# PI 38:0

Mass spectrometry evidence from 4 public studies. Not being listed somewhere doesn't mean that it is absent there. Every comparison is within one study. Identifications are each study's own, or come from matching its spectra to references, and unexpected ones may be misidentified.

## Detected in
cerebral cortex (Mus musculus)  1 study
kidney (Mus musculus)  1 study
blood serum (Mus musculus)  1 study
Neuro2A cells (Mus musculus)  1 study

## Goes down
Cre-positive (Myrf loss) vs Cre-negative, 12 weeks after tamoxifen, in brain of Plp1-iCKO-Myrf mice: 3.5x (n=5)
Cre-positive (Myrf loss) vs Cre-negative, 18 weeks after tamoxifen, in spinal cord of Plp1-iCKO-Myrf mice: 9.3x (n=8)